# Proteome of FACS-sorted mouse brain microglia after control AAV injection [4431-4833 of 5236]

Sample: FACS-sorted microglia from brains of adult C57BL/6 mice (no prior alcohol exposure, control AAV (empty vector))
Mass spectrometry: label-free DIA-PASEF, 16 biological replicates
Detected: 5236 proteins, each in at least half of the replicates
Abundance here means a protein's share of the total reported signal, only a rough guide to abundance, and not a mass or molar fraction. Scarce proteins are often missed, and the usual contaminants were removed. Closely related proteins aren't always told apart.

Coq5: 16 ppm, seen in 14 of 16
Dnmt3a: 16 ppm, seen in 15 of 16
Htatip2: 16 ppm, seen in 15 of 16
Ipo13: 16 ppm, seen in 12 of 16
Cnot4: 16 ppm, seen in 11 of 16
Ophn1: 16 ppm, seen in 14 of 16
Scfd2: 16 ppm, seen in 13 of 16
Nfic: 16 ppm, seen in 14 of 16
Dnajc10: 16 ppm, seen in 15 of 16
Nt5c3a: 16 ppm
Exoc6b: 16 ppm, seen in 15 of 16
Ampd3: 16 ppm, seen in 13 of 16
Pgcka1: 16 ppm, seen in 12 of 16
Mmtag2: 16 ppm, seen in 15 of 16
Kif13a: 16 ppm, seen in 13 of 16
Elp2: 16 ppm, seen in 13 of 16
Ifi211: 16 ppm, seen in 15 of 16
Tbk1: 16 ppm, seen in 14 of 16
Noc2l: 16 ppm
Mtpap: 16 ppm, seen in 14 of 16
Kif3b: 16 ppm
Tab2: 16 ppm, seen in 14 of 16
Cep192: 16 ppm, seen in 14 of 16
Kdm1b: 16 ppm
Herc2: 16 ppm, seen in 13 of 16
Camsap2: 16 ppm, seen in 14 of 16
Bcor: 16 ppm, seen in 8 of 16
Sp140: 16 ppm, seen in 12 of 16
Yars2: 16 ppm, seen in 14 of 16
Sall3: 16 ppm, seen in 13 of 16
Frmd4b: 16 ppm, seen in 12 of 16
Pbx2: 16 ppm, seen in 15 of 16
Llph: 16 ppm, seen in 12 of 16
Zfyve21: 16 ppm, seen in 13 of 16
Snx30: 16 ppm, seen in 12 of 16
Man2a1: 16 ppm, seen in 14 of 16
Nudt7: 16 ppm, seen in 15 of 16
Dhx35: 16 ppm
Cnot7: 16 ppm, seen in 13 of 16
Abhd11: 16 ppm, seen in 15 of 16
Iqgap1: 16 ppm
Acsbg1: 16 ppm, seen in 15 of 16
Coq3: 16 ppm, seen in 14 of 16
Yipf5: 16 ppm, seen in 15 of 16
Pdxp: 16 ppm, seen in 11 of 16
Taf8: 16 ppm, seen in 15 of 16
Znf346: 16 ppm, seen in 14 of 16
Zfp90: 16 ppm, seen in 13 of 16
Ppfia1: 16 ppm
Uap1: 16 ppm, seen in 11 of 16
Cluh: 16 ppm, seen in 14 of 16
Sin3b: 16 ppm, seen in 14 of 16
Mtmr3: 15 ppm, seen in 15 of 16
Ppcs: 15 ppm, seen in 12 of 16
Nemf: 15 ppm, seen in 14 of 16
Nubp1: 15 ppm, seen in 11 of 16
L3mbtl3: 15 ppm, seen in 10 of 16
Ercc4: 15 ppm
Usp47: 15 ppm
Brap: 15 ppm, seen in 14 of 16
Mrpl40: 15 ppm, seen in 13 of 16
Ints6l: 15 ppm, seen in 15 of 16
Rbp1: 15 ppm, seen in 10 of 16
Imp3: 15 ppm
Zbtb12: 15 ppm, seen in 9 of 16
Eaf1: 15 ppm, seen in 11 of 16
Kansl3: 15 ppm, seen in 14 of 16
Kiaa2013: 15 ppm, seen in 8 of 16
St3gal5: 15 ppm, seen in 13 of 16
Golga7: 15 ppm, seen in 13 of 16
Tln2: 15 ppm, seen in 12 of 16
Ate1: 15 ppm
Dtd2: 15 ppm, seen in 12 of 16
Tmem19: 15 ppm, seen in 13 of 16
Ociad2: 15 ppm, seen in 11 of 16
Sun1: 15 ppm
Gatb: 15 ppm, seen in 14 of 16
Mrpl21: 15 ppm
Mycbp2: 15 ppm, seen in 15 of 16
Ears2: 15 ppm, seen in 13 of 16
Pdp2: 15 ppm
Trit1: 15 ppm, seen in 13 of 16
Dennd6a: 15 ppm, seen in 13 of 16
Lsamp: 15 ppm, seen in 12 of 16
Serpinh1: 15 ppm, seen in 12 of 16
Smc6: 15 ppm, seen in 14 of 16
Ubn1: 15 ppm, seen in 12 of 16
Pptc7: 15 ppm, seen in 14 of 16
Tkfc: 15 ppm
Nudt13: 15 ppm, seen in 15 of 16
Gng3: 15 ppm, seen in 11 of 16
Gtpbp3: 15 ppm, seen in 15 of 16
Ncdn: 15 ppm
Bcat1: 15 ppm, seen in 12 of 16
Casp7: 15 ppm, seen in 14 of 16
Rpl37a: 15 ppm
Crip2: 15 ppm, seen in 12 of 16
Chn2: 15 ppm
Zgpat: 15 ppm
Sec24a: 15 ppm, seen in 9 of 16
Ptcd3: 15 ppm, seen in 14 of 16
Lin54: 15 ppm
Kdm2b: 15 ppm, seen in 13 of 16
Tdrd3: 15 ppm, seen in 12 of 16
Cep120: 15 ppm
Maea: 15 ppm, seen in 13 of 16
Rptor: 15 ppm
Tcp11l1: 15 ppm, seen in 15 of 16
Rassf5: 15 ppm, seen in 12 of 16
Rfxap: 15 ppm
Tapt1: 15 ppm, seen in 11 of 16
Fiz1: 15 ppm, seen in 15 of 16
Smpd2: 15 ppm, seen in 10 of 16
Egln1: 15 ppm, seen in 9 of 16
Stx17: 15 ppm, seen in 14 of 16
Zhx3: 15 ppm, seen in 15 of 16
Fam98a: 15 ppm
Lars2: 15 ppm, seen in 13 of 16
Znf276: 15 ppm, seen in 15 of 16
Ercc2: 15 ppm, seen in 13 of 16
Adissp: 14 ppm
Atp7a: 14 ppm
Afg1l: 14 ppm
Mrpl34: 14 ppm, seen in 12 of 16
Ndufaf1: 14 ppm, seen in 12 of 16
Irgm1: 14 ppm, seen in 15 of 16
Dusp28: 14 ppm, seen in 10 of 16
Themis2: 14 ppm, seen in 14 of 16
Ttc5: 14 ppm, seen in 14 of 16
Zbtb20: 14 ppm
Nsmce2: 14 ppm, seen in 14 of 16
Rab2b: 14 ppm, seen in 13 of 16
Grm3: 14 ppm
Coq4: 14 ppm, seen in 15 of 16
Mphosph8: 14 ppm
Ak6: 14 ppm, seen in 11 of 16
Cfap74: 14 ppm, seen in 13 of 16
Nsun6: 14 ppm
Htra1: 14 ppm, seen in 15 of 16
Ghdc: 14 ppm, seen in 15 of 16
Med23: 14 ppm, seen in 13 of 16
Foxo3: 14 ppm
Ubap2: 14 ppm, seen in 14 of 16
Scrn1: 14 ppm
B3glct: 14 ppm, seen in 13 of 16
Wdr48: 14 ppm, seen in 12 of 16
Pdp1: 14 ppm, seen in 15 of 16
Epc1: 14 ppm, seen in 14 of 16
Eif4enif1: 14 ppm, seen in 15 of 16
Ddx59: 14 ppm, seen in 12 of 16
Mrpl55: 14 ppm
Erf: 14 ppm, seen in 10 of 16
Srcin1: 14 ppm, seen in 9 of 16
Plekha1: 14 ppm
Dpp9: 14 ppm, seen in 15 of 16
Taf1: 14 ppm, seen in 15 of 16
Mrps31: 14 ppm, seen in 12 of 16
Vav2: 14 ppm, seen in 15 of 16
Znf280d: 14 ppm, seen in 12 of 16
Nuak1: 14 ppm, seen in 15 of 16
Lrif1: 14 ppm, seen in 13 of 16
Klf13: 14 ppm, seen in 14 of 16
Itga5: 14 ppm, seen in 13 of 16
Akap10: 14 ppm, seen in 14 of 16
Rars2: 14 ppm, seen in 15 of 16
Dlg4: 14 ppm, seen in 10 of 16
Ano10: 14 ppm, seen in 13 of 16
Smim12: 14 ppm, seen in 12 of 16
Osbpl8: 14 ppm, seen in 14 of 16
Bop1: 14 ppm, seen in 15 of 16
Mtx3: 14 ppm, seen in 9 of 16
Hax1: 14 ppm, seen in 13 of 16
Paip2: 14 ppm, seen in 8 of 16
Dgcr8: 14 ppm, seen in 12 of 16
Nin: 14 ppm
Gpatch11: 14 ppm
Pold1: 14 ppm, seen in 13 of 16
Lpcat1: 14 ppm, seen in 13 of 16
Leng8: 14 ppm, seen in 13 of 16
Lmo2: 14 ppm, seen in 11 of 16
Cald1: 14 ppm, seen in 11 of 16
Nop14: 14 ppm, seen in 13 of 16
Brd1: 14 ppm, seen in 15 of 16
Def6: 14 ppm, seen in 15 of 16
Myh14: 14 ppm, seen in 11 of 16
Rsbn1: 14 ppm, seen in 14 of 16
Zfp36l2: 14 ppm, seen in 12 of 16
Pop1: 14 ppm
Serinc1: 14 ppm, seen in 10 of 16
Nedd1: 14 ppm
Med24: 14 ppm, seen in 13 of 16
Stx18: 14 ppm, seen in 14 of 16
Arid4b: 13 ppm, seen in 14 of 16
Ncs1: 13 ppm, seen in 11 of 16
Tnrc6b: 13 ppm
Tpmt: 13 ppm, seen in 11 of 16
Ggh: 13 ppm, seen in 11 of 16
Me3: 13 ppm, seen in 12 of 16
Fbxo11: 13 ppm, seen in 13 of 16
Znf513: 13 ppm, seen in 12 of 16
Thumpd2: 13 ppm, seen in 13 of 16
Atg12: 13 ppm, seen in 13 of 16
Taf11: 13 ppm, seen in 12 of 16
Ell: 13 ppm, seen in 12 of 16
Acyp2: 13 ppm
Dpysl3: 13 ppm, seen in 11 of 16
Zbtb1: 13 ppm, seen in 11 of 16
Leng1: 13 ppm, seen in 9 of 16
Antkmt: 13 ppm, seen in 11 of 16
Zfp871: 13 ppm, seen in 9 of 16
Mlst8: 13 ppm
Itpr3: 13 ppm, seen in 15 of 16
Smap: 13 ppm, seen in 12 of 16
Gtf2e2: 13 ppm
Eef1a2: 13 ppm
Rasa1: 13 ppm, seen in 13 of 16
Edem3: 13 ppm, seen in 15 of 16
Myo6: 13 ppm, seen in 11 of 16
Xpo5: 13 ppm, seen in 12 of 16
Carm1: 13 ppm, seen in 14 of 16
Naa35: 13 ppm, seen in 13 of 16
Tor2a: 13 ppm, seen in 9 of 16
Wwox: 13 ppm, seen in 15 of 16
Irak1: 13 ppm, seen in 14 of 16
Dcaf1: 13 ppm, seen in 15 of 16
Slc6a1: 13 ppm, seen in 15 of 16
Dennd4c: 13 ppm
Med12: 13 ppm
Tbc1d23: 13 ppm, seen in 10 of 16
Mrps7: 13 ppm, seen in 15 of 16
Znf703: 13 ppm, seen in 14 of 16
Nherf2: 13 ppm, seen in 12 of 16
Mocs1: 13 ppm
Aspa: 13 ppm, seen in 13 of 16
Il6st: 13 ppm, seen in 15 of 16
Pias1: 13 ppm, seen in 15 of 16
Stambpl1: 13 ppm, seen in 13 of 16
Aarsd1: 13 ppm, seen in 11 of 16
Scyl1: 13 ppm
Chid1: 13 ppm, seen in 12 of 16
Mau2: 13 ppm, seen in 9 of 16
Utp18: 13 ppm, seen in 11 of 16
Timm23: 13 ppm, seen in 14 of 16
Cdc23: 13 ppm, seen in 15 of 16
Mtcp1: 13 ppm, seen in 11 of 16
Gbp5: 13 ppm, seen in 13 of 16
Slc41a3: 13 ppm
Tagln: 13 ppm, seen in 10 of 16
Stk38: 13 ppm, seen in 12 of 16
Shoc2: 13 ppm, seen in 14 of 16
Csnk1d: 13 ppm, seen in 10 of 16
Gnl2: 13 ppm, seen in 12 of 16
Rbm19: 13 ppm, seen in 14 of 16
Tmem126a: 13 ppm, seen in 12 of 16
Nsmce4a: 13 ppm, seen in 8 of 16
Hapln1: 13 ppm, seen in 15 of 16
Tut7: 13 ppm, seen in 8 of 16
Sh3gl2: 13 ppm, seen in 11 of 16
Patz1: 13 ppm, seen in 13 of 16
Cep131: 13 ppm, seen in 14 of 16
Map2: 13 ppm
Arl6ip1: 13 ppm, seen in 10 of 16
Rsbn1l: 13 ppm, seen in 12 of 16
Polr1a: 13 ppm, seen in 12 of 16
2410002F23Rik: 13 ppm, seen in 12 of 16
Cdc27: 12 ppm, seen in 14 of 16
Actr6: 12 ppm, seen in 15 of 16
Cog7: 12 ppm, seen in 14 of 16
Nedd4l: 12 ppm, seen in 14 of 16
Mtor: 12 ppm
Rnf31: 12 ppm
Tom1l1: 12 ppm, seen in 12 of 16
Nrxn1: 12 ppm, seen in 12 of 16
Taok1: 12 ppm
Cog2: 12 ppm, seen in 13 of 16
Cenpa: 12 ppm, seen in 13 of 16
Heca: 12 ppm, seen in 14 of 16
Ints9: 12 ppm, seen in 10 of 16
Svil: 12 ppm
Atn1: 12 ppm
Aptx: 12 ppm, seen in 14 of 16
Cavin1: 12 ppm, seen in 11 of 16
Fra10ac1: 12 ppm, seen in 11 of 16
Tstd3: 12 ppm, seen in 9 of 16
Nsmce3: 12 ppm, seen in 12 of 16
Znf532: 12 ppm, seen in 12 of 16
Zfp62: 12 ppm
Ass1: 12 ppm, seen in 10 of 16
Khnyn: 12 ppm, seen in 14 of 16
Atg16l1: 12 ppm, seen in 14 of 16
Aldh1b1: 12 ppm, seen in 12 of 16
Dhx36: 12 ppm, seen in 14 of 16
Bltp3a: 12 ppm, seen in 12 of 16
Slc35a1: 12 ppm, seen in 15 of 16
Grn: 12 ppm, seen in 10 of 16
Wdr75: 12 ppm
Nckap1: 12 ppm, seen in 15 of 16
Hbs1l: 12 ppm, seen in 12 of 16
Kmt2a: 12 ppm, seen in 15 of 16
Znf800: 12 ppm, seen in 12 of 16
Pik3cb: 12 ppm, seen in 14 of 16
Rnf135: 12 ppm, seen in 11 of 16
Cog5: 12 ppm, seen in 10 of 16
Fhip2a: 12 ppm, seen in 9 of 16
Ints7: 12 ppm, seen in 14 of 16
Ddx20: 12 ppm, seen in 10 of 16
Cfap418: 12 ppm, seen in 13 of 16
Hmgxb4: 12 ppm, seen in 10 of 16
Heatr5b: 12 ppm, seen in 15 of 16
Cnbp: 12 ppm, seen in 11 of 16
Pwwp2a: 12 ppm, seen in 11 of 16
Kctd18: 12 ppm, seen in 11 of 16
F8a1: 12 ppm
Akt1s1: 12 ppm, seen in 11 of 16
Slc43a2: 12 ppm, seen in 13 of 16
Zfp825: 12 ppm
Crtc2: 12 ppm, seen in 11 of 16
Cog1: 12 ppm, seen in 15 of 16
Peli1: 12 ppm, seen in 9 of 16
Dhx34: 12 ppm, seen in 13 of 16
Naalad2: 12 ppm, seen in 14 of 16
Erich1: 12 ppm, seen in 13 of 16
Lrrc25: 12 ppm, seen in 9 of 16
Dhfr: 12 ppm, seen in 10 of 16
Zbtb2: 12 ppm, seen in 8 of 16
Hpcal4: 12 ppm, seen in 13 of 16
Pex11b: 12 ppm, seen in 13 of 16
Kdsr: 12 ppm, seen in 12 of 16
Tnip1: 12 ppm
Tex10: 12 ppm, seen in 10 of 16
Arl4c: 12 ppm, seen in 15 of 16
E2f3: 12 ppm, seen in 13 of 16
Rybp: 12 ppm, seen in 12 of 16
Impact: 12 ppm, seen in 14 of 16
Nt5dc3: 12 ppm, seen in 11 of 16
Rb1: 12 ppm, seen in 13 of 16
Ctu2: 12 ppm, seen in 12 of 16
Chmp6: 12 ppm, seen in 13 of 16
Mrpl44: 12 ppm, seen in 10 of 16
Hectd3: 12 ppm, seen in 11 of 16
Znf106: 12 ppm, seen in 13 of 16
Dap3: 12 ppm, seen in 11 of 16
Kctd12b: 12 ppm, seen in 11 of 16
Mxra7: 12 ppm, seen in 8 of 16
Mvd: 12 ppm
Dnajc5: 11 ppm, seen in 12 of 16
Inpp4b: 11 ppm, seen in 15 of 16
Ifnar2: 11 ppm, seen in 11 of 16
Sidt2: 11 ppm, seen in 13 of 16
Lancl2: 11 ppm, seen in 11 of 16
Slc33a1: 11 ppm, seen in 9 of 16
Ptpn2: 11 ppm, seen in 10 of 16
Crtc3: 11 ppm, seen in 15 of 16
Mmaa: 11 ppm, seen in 12 of 16
Peak1: 11 ppm, seen in 15 of 16
Ddx24: 11 ppm, seen in 15 of 16
Pcmtd1: 11 ppm, seen in 9 of 16
Hacl1: 11 ppm
Serpinb1a: 11 ppm, seen in 11 of 16
Ccdc91: 11 ppm, seen in 15 of 16
Bpgm: 11 ppm, seen in 13 of 16
Vars2: 11 ppm, seen in 14 of 16
Phkb: 11 ppm, seen in 11 of 16
Zcchc17: 11 ppm, seen in 10 of 16
Ube2b: 11 ppm, seen in 11 of 16
Mcm7: 11 ppm, seen in 12 of 16
Cox7a1: 11 ppm, seen in 15 of 16
Fah: 11 ppm, seen in 10 of 16
Casp2: 11 ppm, seen in 13 of 16
Ahdc1: 11 ppm, seen in 11 of 16
Ndrg1: 11 ppm, seen in 14 of 16
Ogfod1: 11 ppm, seen in 12 of 16
Gnpnat1: 11 ppm, seen in 15 of 16
Khk: 11 ppm, seen in 9 of 16
Nsd1: 11 ppm, seen in 15 of 16
Ccnh: 11 ppm, seen in 11 of 16
Dcakd: 11 ppm, seen in 9 of 16
Emsy: 11 ppm, seen in 15 of 16
Mgat2: 11 ppm, seen in 9 of 16
Pfkp: 11 ppm, seen in 11 of 16
Txndc15: 11 ppm, seen in 11 of 16
Gcc1: 11 ppm, seen in 11 of 16
Orai1: 11 ppm, seen in 12 of 16
H2bc9/H2bc4: 11 ppm, seen in 8 of 16
Pdpk1: 11 ppm, seen in 14 of 16
Chm: 11 ppm, seen in 8 of 16
Malsu1: 11 ppm, seen in 11 of 16
Mcm6: 11 ppm, seen in 11 of 16
Cnot11: 11 ppm, seen in 15 of 16
Cd74: 11 ppm, seen in 9 of 16
Tnfrsf1b: 11 ppm, seen in 11 of 16
Cdyl: 11 ppm, seen in 13 of 16
Arid3a: 11 ppm, seen in 12 of 16
Chd9: 11 ppm, seen in 11 of 16
C9orf72: 11 ppm, seen in 11 of 16
Retreg2: 11 ppm, seen in 12 of 16
Rft1: 11 ppm, seen in 12 of 16
Cntnap1: 11 ppm, seen in 12 of 16
Nsmce1: 11 ppm, seen in 10 of 16
Slc35e1: 11 ppm, seen in 15 of 16
Mtrf1: 11 ppm, seen in 8 of 16
Mtif3: 11 ppm, seen in 10 of 16
Nfkbie: 11 ppm, seen in 10 of 16